**Homo sapiens PFN3 – Profilin-3 [P60673]**

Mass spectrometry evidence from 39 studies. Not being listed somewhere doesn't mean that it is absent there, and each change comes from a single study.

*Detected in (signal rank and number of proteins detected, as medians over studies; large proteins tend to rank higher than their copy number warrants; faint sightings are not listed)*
  semen; rank 160 of 1800 (1 study)
  sperm; rank 530 of 4000 (7 studies, 97 to 1100)
  BLM cells; rank 920 of 7700 (1 study)
  NCI-H1975 cells; rank 1100 of 7900 (1 study)
  Merkel cell carcinoma xenograft tumor (Homo sapiens with Mus musculus); rank 1400 of 11000 (1 study)
  SK-MEL-147 cells; rank 1500 of 8000 (1 study)
  A431 cells; rank 1500 of 7900 (1 study)
  anus; rank 950 of 2600 (1 study)
  NCI-H2030 cells; rank 1700 of 6200 (1 study)
  DLD-1 cells; rank 2100 of 9300 (2 studies, 2000 to 2300)
  EBC-1 cells; rank 2100 of 7100 (1 study)
  LPS141 cells; rank 2300 of 6600 (1 study)
  tonsil; rank 2000 of 5000 (1 study)
  SK-MEL-2 cells; rank 2400 of 6600 (1 study)
  vertebra; rank 2200 of 5700 (1 study)
  blood neutrophils; rank 2000 of 4100 (3 studies, 1800 to 2300)
  liver; rank 2600 of 6100 (3 studies, 1300 to 3400)
  pelvis; rank 2500 of 5400 (1 study)
  HepG2 cells; rank 3600 of 8200 (3 studies, 2200 to 4900)
  pelvis bone marrow; rank 3000 of 5500 (1 study)
  endometrium; rank 2700 of 4000 (1 study)
  skull bone marrow; rank 2800 of 4300 (1 study)
  A2780 cells; rank 3700 of 7600 (2 studies, 3400 to 4000)
  SNU-387 cells; rank 3500 of 6300 (2 studies, 3100 to 3900)
  primary hepatocytes; rank 3300 of 5400 (2 studies, 3100 to 3400)
  Huh7 cells; rank 4300 of 9000 (2 studies, 4300 to 4400)
  skull; rank 3400 of 5100 (1 study)
  vertebra bone marrow; rank 3700 of 5400 (1 study)
  EA.hy926 cells; rank 4700 of 7900 (2 studies, 4000 to 5400)
  prostate cancer cells; rank 5900 of 9600 (1 study)

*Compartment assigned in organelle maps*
  cytosol; SGBS adipocytes, SGBS preadipocytes
  actin cytoskeleton; HEK293 cells

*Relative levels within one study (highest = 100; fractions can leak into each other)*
  Jurkat cells 100, SK-N-AS cells 67, CAL-33 cells 60, HEK293T cells 39
  BLM cells 100, NCI-H1975 cells 82, NCI-H2030 cells 77, Jurkat cells 70, down to K562 cells 30
  NOMO-1 cells 100, MOLM-16 cells 76, K562 cells 36

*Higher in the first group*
  conditioned medium of human H1299 leader subpopulation cells vs conditioned medium of human H1299 follower subpopulation cells | leader vs follower subpopulation | 2.5x (n=4)
  CD34-positive hematopoietic stem cells from mobilized peripheral blood of healthy donors, expanded in vitro | 14 days on 2D polystyrene vs day 0 | 1.7x (n=4)
  CD34-positive hematopoietic stem cells from mobilized peripheral blood of healthy donors, expanded in vitro | 14 days on 3D PDMS scaffolds vs day 0 | 1.7x (n=4)
  human NCI-H929 multiple myeloma cells | KANSL2 overexpression vs empty-vector control | 1.6x (n=4)

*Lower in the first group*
  human Jurkat T cells | activation for 18 h vs unstimulated | 1.7x (n=3)
  human MiaPaCa-2 pancreatic cancer cells | FT709 (10 µM, 24 h) vs DMSO | 1.7x (n=6)

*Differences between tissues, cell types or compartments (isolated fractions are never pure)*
  Homo sapiens | HepG2 cells vs PH5CH hepatocytes | 1.7x lower (n=3)